# NCU01981 – Translation factor sui1 in Neurospora crassa

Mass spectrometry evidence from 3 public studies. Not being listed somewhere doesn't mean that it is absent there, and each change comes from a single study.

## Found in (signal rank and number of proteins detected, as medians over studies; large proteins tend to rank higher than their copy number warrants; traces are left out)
- cultured cells | rank 620 of 3200 (2 studies, 560 to 690)
- conidia | rank 1200 of 3600 (1 study)
- mycelium | rank 1200 of 3600 (1 study)